PI 20:3_20:4

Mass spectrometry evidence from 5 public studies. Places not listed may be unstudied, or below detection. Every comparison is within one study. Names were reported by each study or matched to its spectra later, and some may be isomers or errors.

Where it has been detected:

- basal ganglia (Mus musculus) — 2 studies
- cerebellum (Mus musculus) — 2 studies
- cerebral cortex (Mus musculus) — 2 studies
- hippocampus (Mus musculus) — 2 studies
- hypothalamus (Mus musculus) — 2 studies
- medulla (Mus musculus) — 2 studies
- midbrain (Mus musculus) — 2 studies
- olfactory bulb (Mus musculus) — 2 studies
- pons (Mus musculus) — 2 studies
- thalamus (Mus musculus) — 2 studies
- skeletal muscle (Danio rerio) — 1 study
- U2OS cells (Homo sapiens) — 1 study
- bone marrow-derived macrophages (Mus musculus) — 1 study

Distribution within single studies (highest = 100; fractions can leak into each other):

- Mus musculus: hippocampus 100, cerebellum 95, hypothalamus 79, cerebral cortex 79, down to basal ganglia 47

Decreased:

- LPS plus IFNγ vs untreated — bone marrow-derived macrophages from mice — 2.6x (n=4)

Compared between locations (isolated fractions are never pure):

- cerebellum vs cerebral cortex, both 16 weeks old — Mus musculus — 1.8x higher (n=16)